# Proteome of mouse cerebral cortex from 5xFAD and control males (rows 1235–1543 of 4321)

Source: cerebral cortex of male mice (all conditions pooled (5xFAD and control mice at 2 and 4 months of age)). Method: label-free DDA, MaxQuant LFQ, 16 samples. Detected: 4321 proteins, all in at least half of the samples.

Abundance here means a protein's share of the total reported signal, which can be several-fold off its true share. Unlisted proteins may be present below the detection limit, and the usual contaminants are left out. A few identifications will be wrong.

Gene	Protein id	Protein	Amount (ppm)	Seen in
Prmt1	Q9JIF0	Protein arginine N-methyltransferase 1	100	16/16
Strn	O55106	Striatin	100	16/16
Rnpep	Q8VCT3	Aminopeptidase B	100	16/16
Psmb2	Q9R1P3	Proteasome subunit beta type-2	100	16/16
Usp14	Q9JMA1	Ubiquitin carboxyl-terminal hydrolase 14	100	16/16
Ccdc177	Q3UHB8	Coiled-coil domain-containing protein 177	100	16/16
Agfg1	Q8K2K6	Arf-GAP domain and FG repeat-containing protein 1	100	16/16
Snx2	Q9CWK8	Sorting nexin-2	100	16/16
Vps13c	Q8BX70	Intermembrane lipid transfer protein VPS13C	100	16/16
Cd200	O54901	OX-2 membrane glycoprotein	100	16/16
Tceal3	Q8R0A5	Transcription elongation factor A protein-like 3	100	16/16
Aco1	P28271	Cytoplasmic aconitate hydratase	100	16/16
Syt7	Q9R0N7	Synaptotagmin-7	100	16/16
Mfn2	Q80U63	Mitofusin-2	100	16/16
Mark1	Q8VHJ5	Serine/threonine-protein kinase MARK1	100	16/16
Glrx3	Q9CQM9	Glutaredoxin-3	100	16/16
Paics	Q9DCL9	Bifunctional phosphoribosylaminoimidazole carboxylase/phosphoribosylaminoimidazole succinocarboxamide synthetase	100	16/16
Kbtbd11	Q8BNW9	Kelch repeat and BTB domain-containing protein 11	100	16/16
Prdx4	O08807	Peroxiredoxin-4	100	16/16
Hacd3	Q8K2C9	Very-long-chain (3R)-3-hydroxyacyl-CoA dehydratase 3	100	16/16
Cops6	O88545	COP9 signalosome complex subunit 6	100	16/16
Srsf1	Q6PDM2	Serine/arginine-rich splicing factor 1	100	16/16
Rab3gap2	Q8BMG7	Rab3 GTPase-activating protein non-catalytic subunit	100	16/16
Erp44	Q9D1Q6	Endoplasmic reticulum resident protein 44	100	16/16
Set	Q9EQU5	Protein SET	100	16/16
Fis1	Q9CQ92	Mitochondrial fission 1 protein	100	16/16
Ass1	P16460	Argininosuccinate synthase	100	16/16
Src	P05480	Proto-oncogene tyrosine-protein kinase Src	99	16/16
Rcn2	Q8BP92	Reticulocalbin-2	99	16/16
Impact	O55091	Protein IMPACT	99	16/16
Fahd2a	Q3TC72	Oxaloacetate tautomerase Fahd2a, mitochondrial	99	16/16
Tmx4	Q8C0L0	Thioredoxin-related transmembrane protein 4	99	16/16
Clic4	Q9QYB1	Chloride intracellular channel protein 4	99	16/16
Slc1a4	O35874	Neutral amino acid transporter A	99	16/16
Kcnma1	Q08460	Calcium-activated potassium channel subunit alpha-1	99	16/16
Macroh2a2	Q8CCK0	Core histone macro-H2A.2	99	16/16
Ilf3	Q9Z1X4	Interleukin enhancer-binding factor 3	99	16/16
Ak5	Q920P5	Adenylate kinase isoenzyme 5	99	16/16
Ndufb6	Q3UIU2	NADH dehydrogenase [ubiquinone] 1 beta subcomplex subunit 6	98	16/16
Clybl	Q8R4N0	Citramalyl-CoA lyase, mitochondrial	98	16/16
Ncs1	Q8BNY6	Neuronal calcium sensor 1	98	16/16
Ilf2	Q9CXY6	Interleukin enhancer-binding factor 2	97	16/16
Prkar1a	Q9DBC7	cAMP-dependent protein kinase type I-alpha regulatory subunit	97	16/16
Mgst3	Q9CPU4	Glutathione S-transferase 3, mitochondrial	97	16/16
Rab3gap1	Q80UJ7	Rab3 GTPase-activating protein catalytic subunit	97	16/16
Serpina3k	P07759	Serine protease inhibitor A3K	96	16/16
Ntrk3	Q6VNS1	NT-3 growth factor receptor	96	16/16
Nckipsd	Q9ESJ4	NCK-interacting protein with SH3 domain	96	16/16
Plcl2	Q8K394	Inactive phospholipase C-like protein 2	96	16/16
Arrb1	Q8BWG8	Beta-arrestin-1	96	16/16
Phpt1	Q9DAK9	14 kDa phosphohistidine phosphatase	96	16/16
Cyp46a1	Q9WVK8	Cholesterol 24-hydroxylase	95	16/16
Tjp1	P39447	Tight junction protein 1	95	16/16
Pitpnm1	O35954	Membrane-associated phosphatidylinositol transfer protein 1	95	16/16
Dpp3	Q99KK7	Dipeptidyl peptidase 3	95	16/16
Cryz	P47199	Quinone oxidoreductase	95	16/16
Trim3	Q9R1R2	Tripartite motif-containing protein 3	95	16/16
Pcyox1	Q9CQF9	Prenylcysteine oxidase 1	95	16/16
Snx27	Q3UHD6	Sorting nexin-27	95	16/16
Flna	Q8BTM8	Filamin-A	94	16/16
Lxn	P70202	Latexin	94	16/16
Mtx2	O88441	Metaxin-2	94	16/16
Osbp	Q3B7Z2	Oxysterol-binding protein 1	94	16/16
Pacsin2	Q9WVE8	Protein kinase C and casein kinase substrate in neurons protein 2	94	16/16
Ndufa11	Q9D8B4	NADH dehydrogenase [ubiquinone] 1 alpha subcomplex subunit 11	94	16/16
Cacng3	Q9JJV5	Voltage-dependent calcium channel gamma-3 subunit	94	16/16
Tpr	F6ZDS4	Nucleoprotein TPR	94	16/16
Csnk2b	P67871	Casein kinase II subunit beta	94	16/16
Eif3c	Q8R1B4	Eukaryotic translation initiation factor 3 subunit C	94	16/16
Vps52	Q8C754	Vacuolar protein sorting-associated protein 52 homolog	93	16/16
Dlgap2	Q8BJ42	Disks large-associated protein 2	93	16/16
Snrpd1	P62315	Small nuclear ribonucleoprotein Sm D1	93	16/16
Ociad2	Q9D8W7	OCIA domain-containing protein 2	93	16/16
Arfgef2	A2A5R2	Brefeldin A-inhibited guanine nucleotide-exchange protein 2	93	16/16
Psmd13	Q9WVJ2	26S proteasome non-ATPase regulatory subunit 13	93	16/16
Kif5b	Q61768	Kinesin-1 heavy chain	92	16/16
Khdrbs3	Q9R226	KH domain-containing, RNA-binding, signal transduction-associated protein 3	92	16/16
Gucy1a2	F8VQK3	Guanylate cyclase soluble subunit alpha-2	92	16/16
Cacnb4	Q8R0S4	Voltage-dependent L-type calcium channel subunit beta-4	92	16/16
Lgals1	P16045	Galectin-1	92	16/16
Cttnbp2	B9EJA2	Cortactin-binding protein 2	92	16/16
Prkcsh	O08795	Glucosidase 2 subunit beta	91	16/16
Mtarc2	Q922Q1	Mitochondrial amidoxime reducing component 2	91	16/16
Fbxl16	A2RT62	F-box/LRR-repeat protein 16	91	16/16
Rab5c	P35278	Ras-related protein Rab-5C	91	16/16
Rpl35	Q6ZWV7	Large ribosomal subunit protein uL29	91	15/16
Pak3	Q61036	Serine/threonine-protein kinase PAK 3	91	16/16
Ppp1r12a	Q9DBR7	Protein phosphatase 1 regulatory subunit 12A	91	16/16
Ndufb9	Q9CQJ8	NADH dehydrogenase [ubiquinone] 1 beta subcomplex subunit 9	91	16/16
Rpl19	P84099	Large ribosomal subunit protein eL19	91	16/16
Ptbp2	Q91Z31	Polypyrimidine tract-binding protein 2	91	16/16
Hint2	Q9D0S9	Adenosine 5'-monophosphoramidase HINT2	91	16/16
FAM120A	Q6A0A9	Constitutive coactivator of PPAR-gamma-like protein 1	90	16/16
S100a1	P56565	Protein S100-A1	90	15/16
Camkk2	Q8C078	Calcium/calmodulin-dependent protein kinase kinase 2	90	16/16
Dctn3	Q9Z0Y1	Dynactin subunit 3	90	16/16
Itpa	Q9D892	Inosine triphosphate pyrophosphatase	90	16/16
Tbcb	Q9D1E6	Tubulin-folding cofactor B	90	16/16
Cit	P49025	Citron Rho-interacting kinase	90	16/16
Psmd4	O35226	26S proteasome non-ATPase regulatory subunit 4	90	16/16
Prpf19	Q99KP6	Pre-mRNA-processing factor 19	90	16/16
Wfs1	P56695	Wolframin	90	16/16
Cacna2d3	Q9Z1L5	Voltage-dependent calcium channel subunit alpha-2/delta-3	90	16/16
Adcy9	P51830	Adenylate cyclase type 9	89	16/16
Dynlrb1	P62627	Dynein light chain roadblock-type 1	89	16/16
Mt1	P02802	Metallothionein-1	89	16/16
Cdkl5	Q3UTQ8	Cyclin-dependent kinase-like 5	89	16/16
Vps51	Q3UVL4	Vacuolar protein sorting-associated protein 51 homolog	89	16/16
Cstb	Q62426	Cystatin-B	89	16/16
Shisa7	Q8C3Q5	Protein shisa-7	88	16/16
Epdr1	Q99M71	Mammalian ependymin-related protein 1	88	16/16
Pdap1	Q3UHX2	28 kDa heat- and acid-stable phosphoprotein	88	16/16
Plaa	P27612	Phospholipase A-2-activating protein	88	16/16
Adam11	Q9R1V4	Disintegrin and metalloproteinase domain-containing protein 11	88	16/16
Rheb	Q921J2	GTP-binding protein Rheb	88	16/16
Rpn2	A2ACG7	Dolichyl-diphosphooligosaccharide--protein glycosyltransferase subunit 2	88	16/16
Gsto1	O09131	Glutathione S-transferase omega-1	88	16/16
Gsn	P13020	Gelsolin	88	16/16
Ckap4	Q8BMK4	Cytoskeleton-associated protein 4	88	16/16
Acsf2	Q8VCW8	Medium-chain acyl-CoA ligase ACSF2, mitochondrial	88	16/16
Snrnp200	Q6P4T2	U5 small nuclear ribonucleoprotein 200 kDa helicase	87	16/16
Cops7b	Q8BV13	COP9 signalosome complex subunit 7b	87	16/16
Eci1	P42125	Enoyl-CoA delta isomerase 1, mitochondrial	87	16/16
Pip4k2c	Q91XU3	Phosphatidylinositol 5-phosphate 4-kinase type-2 gamma	87	16/16
Hmox2	O70252	Heme oxygenase 2	87	16/16
Sh3gl1	Q62419	Endophilin-A2	87	16/16
Pitpnm2	Q6ZPQ6	Membrane-associated phosphatidylinositol transfer protein 2	87	16/16
Zc2hc1a	Q8BJH1	Zinc finger C2HC domain-containing protein 1A	87	16/16
Cbr3	Q8K354	Carbonyl reductase [NADPH] 3	87	16/16
Vcpip1	Q8CDG3	Deubiquitinating protein VCPIP1	87	16/16
Atcay	Q8BHE3	Caytaxin	87	16/16
Pcyt2	Q922E4	Ethanolamine-phosphate cytidylyltransferase	86	16/16
Tmem65	Q4VAE3	Transmembrane protein 65	86	16/16
Bphl	Q8R164	Serine hydrolase BPHL	86	16/16
Camk1d	Q8BW96	Calcium/calmodulin-dependent protein kinase type 1D	86	16/16
Olfm1	O88998	Noelin	86	16/16
Nfs1	Q9Z1J3	Cysteine desulfurase	86	16/16
Cat	P24270	Catalase	86	16/16
Acadvl	P50544	Very long-chain specific acyl-CoA dehydrogenase, mitochondrial	86	16/16
Mlf2	Q99KX1	Myeloid leukemia factor 2	86	16/16
Gart	Q64737	Trifunctional purine biosynthetic protein adenosine-3	86	16/16
Ndufb8	Q9D6J5	NADH dehydrogenase [ubiquinone] 1 beta subcomplex subunit 8, mitochondrial	86	16/16
Ahcyl2	Q68FL4	Putative adenosylhomocysteinase 3	86	16/16
Mpp3	O88910	MAGUK p55 subfamily member 3	86	16/16
Kpna3	O35344	Importin subunit alpha-4	86	16/16
Grn	P28798	Progranulin	85	16/16
Tnks1bp1	P58871	182 kDa tankyrase-1-binding protein	85	16/16
Sf3b3	Q921M3	Splicing factor 3B subunit 3	85	16/16
Iars1	Q8BU30	Isoleucine--tRNA ligase, cytoplasmic	85	16/16
Tomm40	Q9QYA2	Mitochondrial import receptor subunit TOM40 homolog	85	16/16
Cul1	Q9WTX6	Cullin-1	85	16/16
Dnajc11	Q5U458	DnaJ homolog subfamily C member 11	85	16/16
Pin1	Q9QUR7	Peptidyl-prolyl cis-trans isomerase NIMA-interacting 1	85	16/16
Hadh	Q61425	Hydroxyacyl-coenzyme A dehydrogenase, mitochondrial	85	16/16
Dclk2	Q6PGN3	Serine/threonine-protein kinase DCLK2	85	16/16
Tsn	Q62348	Translin	85	16/16
Rpl13a	P19253	Large ribosomal subunit protein uL13	85	16/16
Farsa	Q8C0C7	Phenylalanine--tRNA ligase alpha subunit	85	16/16
Calu	O35887	Calumenin	84	16/16
Slk	O54988	STE20-like serine/threonine-protein kinase	84	16/16
Prkaca	P05132	cAMP-dependent protein kinase catalytic subunit alpha	84	16/16
Rbbp7	Q60973	Histone-binding protein RBBP7	84	16/16
Hdlbp	Q8VDJ3	Vigilin	84	16/16
Cops5	O35864	COP9 signalosome complex subunit 5	84	16/16
Kars1	Q99MN1	Lysine--tRNA ligase	84	16/16
Atxn10	P28658	Ataxin-10	84	16/16
Slc30a3	P97441	Probable proton-coupled zinc antiporter SLC30A3	84	16/16
Cars1	Q9ER72	Cysteine--tRNA ligase, cytoplasmic	84	16/16
Atad1	Q9D5T0	Outer mitochondrial transmembrane helix translocase	83	16/16
Gpc1	Q9QZF2	Glypican-1	83	16/16
Ntrk2	P15209	BDNF/NT-3 growth factors receptor	83	16/16
Rars1	Q9D0I9	Arginine--tRNA ligase, cytoplasmic	83	16/16
Slc27a1	Q60714	Long-chain fatty acid transport protein 1	83	16/16
Lamc1	P02468	Laminin subunit gamma-1	83	16/16
Ccar2	Q8VDP4	Cell cycle and apoptosis regulator protein 2	83	16/16
Clint1	Q99KN9	Clathrin interactor 1	83	16/16
Rpl37a	P61514	Large ribosomal subunit protein eL43	83	16/16
Prpf8	Q99PV0	Pre-mRNA-processing-splicing factor 8	83	16/16
Cul4b	A2A432	Cullin-4B	83	16/16
Aldh9a1	Q9JLJ2	4-trimethylaminobutyraldehyde dehydrogenase	83	16/16
Pspc1	Q8R326	Paraspeckle component 1	83	16/16
Farsb	Q9WUA2	Phenylalanine--tRNA ligase beta subunit	83	16/16
Dtna	Q9D2N4	Dystrobrevin alpha	83	16/16
Copb2	O55029	Coatomer subunit beta'	83	16/16
Rabep1	O35551	Rab GTPase-binding effector protein 1	82	16/16
Fn3krp	Q8K274	Ketosamine-3-kinase	82	16/16
Hdgf	P51859	Hepatoma-derived growth factor	82	16/16
Sort1	Q6PHU5	Sortilin	82	16/16
Lrpap1	P55302	Alpha-2-macroglobulin receptor-associated protein	82	16/16
Prpsap2	Q8R574	Phosphoribosyl pyrophosphate synthase-associated protein 2	82	16/16
Apmap	Q9D7N9	Adipocyte plasma membrane-associated protein	82	16/16
Gabbr1	Q9WV18	Gamma-aminobutyric acid type B receptor subunit 1	82	16/16
Lgalsl	Q8VED9	Galectin-related protein	81	16/16
Mtdh	Q80WJ7	Protein LYRIC	81	16/16
Mccc2	Q3ULD5	Methylcrotonoyl-CoA carboxylase beta chain, mitochondrial	81	16/16
Gria1	Q7TNB5	Glutamate receptor	81	16/16
Rpl23	P62830	Large ribosomal subunit protein uL14	81	16/16
Dhx15	O35286	ATP-dependent RNA helicase DHX15	81	16/16
Pgp	Q8CHP8	Glycerol-3-phosphate phosphatase	81	16/16
Atox1	O08997	Copper transport protein ATOX1	81	16/16
Eif5	P59325	Eukaryotic translation initiation factor 5	81	16/16
Rbbp9	O88851	Serine hydrolase RBBP9	80	16/16
Stub1	Q9WUD1	E3 ubiquitin-protein ligase CHIP	80	16/16
Dhrs1	Q99L04	Dehydrogenase/reductase SDR family member 1	80	16/16
Ddx17	Q501J6	Probable ATP-dependent RNA helicase DDX17	80	16/16
Ndufb3	Q9CQZ6	NADH dehydrogenase [ubiquinone] 1 beta subcomplex subunit 3	80	16/16
Hsd17b12	O70503	Very-long-chain 3-oxoacyl-CoA reductase	80	16/16
Rab6b	P61294	Ras-related protein Rab-6B	80	16/16
Rpl31	P62900	Large ribosomal subunit protein eL31	80	16/16
Pld3	O35405	5'-3' exonuclease PLD3	80	16/16
Hexb	P20060	Beta-hexosaminidase subunit beta	79	16/16
Hnrnpdl	Q9Z130	Heterogeneous nuclear ribonucleoprotein D-like	79	16/16
Ctnnd1	P30999	Catenin delta-1	79	16/16
Btf3l4	Q9CQH7	Transcription factor BTF3 homolog 4	79	16/16
Adgrl3	Q80TS3	Adhesion G protein-coupled receptor L3	79	16/16
Hycc2	Q8C729	Hyccin 2	79	16/16
Nnt	Q61941	NAD(P) transhydrogenase, mitochondrial	79	14/16
Naxd	Q9CZ42	ATP-dependent (S)-NAD(P)H-hydrate dehydratase	79	16/16
Smarcc2	Q6PDG5	SWI/SNF complex subunit SMARCC2	79	16/16
Sec14l2	Q99J08	SEC14-like protein 2	79	16/16
Lypla2	Q9WTL7	Acyl-protein thioesterase 2	79	16/16
Ndufv3	Q3U422	NADH:ubiquinone oxidoreductase core subunit V3	79	16/16
Clasp1	Q80TV8	CLIP-associating protein 1	78	16/16
Rabggta	Q9JHK4	Geranylgeranyl transferase type-2 subunit alpha	78	16/16
Mcu	Q3UMR5	Calcium uniporter protein, mitochondrial	78	16/16
Srsf2	Q62093	Serine/arginine-rich splicing factor 2	78	16/16
Fmr1	P35922	Fragile X messenger ribonucleoprotein 1	78	16/16
Fermt2	Q8CIB5	Fermitin family homolog 2	78	16/16
Tpd52	Q62393	Tumor protein D52	78	16/16
Sri	Q6P069	Sorcin	78	16/16
Tmx2	Q9D710	Thioredoxin-related transmembrane protein 2	78	16/16
Plxna1	P70206	Plexin-A1	78	16/16
Thrap3	Q569Z6	Thyroid hormone receptor-associated protein 3	78	16/16
Ppp1r21	Q3TDD9	Protein phosphatase 1 regulatory subunit 21	78	16/16
Snrpd2	P62317	Small nuclear ribonucleoprotein Sm D2	78	16/16
Eif4a3	Q91VC3	Eukaryotic initiation factor 4A-III	77	16/16
Cspg5	Q71M36	Chondroitin sulfate proteoglycan 5	77	16/16
Pip4k2a	O70172	Phosphatidylinositol 5-phosphate 4-kinase type-2 alpha	77	16/16
Setd7	Q8VHL1	Histone-lysine N-methyltransferase SETD7	77	16/16
Rps28	P62858	Small ribosomal subunit protein eS28	77	16/16
Ranbp2	Q9ERU9	E3 SUMO-protein ligase RanBP2	77	16/16
Vgf	Q0VGU4	Neurosecretory protein VGF	77	16/16
Mapk8ip3	Q9ESN9	C-Jun-amino-terminal kinase-interacting protein 3	77	16/16
Fubp1	Q91WJ8	Far upstream element-binding protein 1	77	16/16
Akr7a2	Q8CG76	Aflatoxin B1 aldehyde reductase member 2	77	16/16
Dbt	P53395	Lipoamide acyltransferase component of branched-chain alpha-keto acid dehydrogenase complex, mitochondrial	77	16/16
Apoo	Q9DCZ4	MICOS complex subunit Mic26	77	16/16
Vps13a	Q5H8C4	Intermembrane lipid transfer protein VPS13A	77	16/16
Psmb4	P99026	Proteasome subunit beta type-4	76	16/16
Lars1	Q8BMJ2	Leucine--tRNA ligase, cytoplasmic	76	16/16
Srsf4	Q8VE97	Serine/arginine-rich splicing factor 4	76	16/16
Psmd8	Q9CX56	26S proteasome non-ATPase regulatory subunit 8	76	16/16
RTRAF	Q9CQE8	RNA transcription, translation and transport factor protein	76	16/16
Plpp3	Q99JY8	Phospholipid phosphatase 3	76	16/16
Bag6	Q9Z1R2	Large proline-rich protein BAG6	76	16/16
Stk32c	Q8QZV4	Serine/threonine-protein kinase 32C	76	16/16
Hpcal1	P62748	Hippocalcin-like protein 1	76	16/16
Tollip	Q9QZ06	Toll-interacting protein	76	16/16
Hspa1a/Hspa1b	Q61696	Heat shock 70 kDa protein 1A	76	16/16
Gabarapl2	P60521	Gamma-aminobutyric acid receptor-associated protein-like 2	76	16/16
Snx1	Q9WV80	Sorting nexin-1	76	16/16
Cox7a2l	Q61387	Cytochrome c oxidase subunit 7A2-like, mitochondrial	76	16/16
Rpl22	P67984	Large ribosomal subunit protein eL22	76	16/16
G6pdx	Q00612	Glucose-6-phosphate 1-dehydrogenase X	76	16/16
Eif3b	Q8JZQ9	Eukaryotic translation initiation factor 3 subunit B	76	16/16
Rnh1	Q91VI7	Ribonuclease inhibitor	76	16/16
Lrrc57	Q9D1G5	Leucine-rich repeat-containing protein 57	76	16/16
Abce1	P61222	ATP-binding cassette sub-family E member 1	75	16/16
Tfg	Q9Z1A1	TFG protein	75	16/16
Wdr48	Q8BH57	WD repeat-containing protein 48	75	16/16
Tubb6	Q922F4	Tubulin beta-6 chain	75	11/16
Grk2	Q99MK8	Beta-adrenergic receptor kinase 1	75	16/16
Arcn1	Q5XJY5	Coatomer subunit delta	75	16/16
Caprin1	Q60865	Caprin-1	75	16/16
Vps45	P97390	Vacuolar protein sorting-associated protein 45	75	16/16
H1-5	P43276	Histone H1.5	75	16/16
Rab18	P35293	Ras-related protein Rab-18	75	16/16
Naxe	Q8K4Z3	NAD(P)H-hydrate epimerase	75	16/16
Slc24a2	Q8BUN9	Sodium/potassium/calcium exchanger 2	75	16/16
Arhgap44	Q5SSM3	Rho GTPase-activating protein 44	74	16/16
Bcap31	Q61335	B-cell receptor-associated protein 31	74	16/16
Adss2	P46664	Adenylosuccinate synthetase isozyme 2	74	16/16
Arsb	P50429	Arylsulfatase B	74	16/16
Gnl1	P36916	Guanine nucleotide-binding protein-like 1	74	16/16
Eif3l	Q8QZY1	Eukaryotic translation initiation factor 3 subunit L	74	16/16
Acin1	Q9JIX8	Apoptotic chromatin condensation inducer in the nucleus	74	16/16
Ptpra	P18052	Receptor-type tyrosine-protein phosphatase alpha	74	16/16
Stum	Q0VBF8	Protein stum homolog	74	16/16
Tanc2	A2A690	Protein TANC2	74	16/16
Nae1	Q8VBW6	NEDD8-activating enzyme E1 regulatory subunit	73	16/16
Map7d1	A8Y5P4	MAP7 domain containing 1	73	16/16
Tecpr1	Q80VP0	Tectonin beta-propeller repeat-containing protein 1	73	16/16
Hibadh	Q99L13	3-hydroxyisobutyrate dehydrogenase, mitochondrial	73	16/16
Coq9	Q8K1Z0	Ubiquinone biosynthesis protein COQ9, mitochondrial	73	16/16
Ptpn23	Q6PB44	Tyrosine-protein phosphatase non-receptor type 23	73	16/16
Fhl1	P97447	Four and a half LIM domains protein 1	73	16/16
Hnrnpab	Q99020	Heterogeneous nuclear ribonucleoprotein A/B	73	16/16
Tmed7	E9Q7G1	Transmembrane emp24 domain-containing protein 7	73	16/16
Bzw1	Q9CQC6	eIF5-mimic protein 2	73	16/16
Hars1	Q61035	Histidine--tRNA ligase, cytoplasmic	73	16/16
Trappc8	E9PY51	Trafficking protein particle complex 8	73	16/16
Banf1	O54962	Barrier-to-autointegration factor	73	16/16
Grin2a	P35436	Glutamate receptor ionotropic, NMDA 2A	73	16/16
Tars1	Q9D0R2	Threonine--tRNA ligase 1, cytoplasmic	73	16/16
Mark3	Q03141	MAP/microtubule affinity-regulating kinase 3	73	16/16
Acyp1	P56376	Acylphosphatase-1	73	16/16
Fabp7	P51880	Fatty acid-binding protein, brain	73	16/16
Ccsap	Q8QZT2	Centriole, cilia and spindle-associated protein	73	16/16
Tmed10	Q9D1D4	Transmembrane emp24 domain-containing protein 10	73	16/16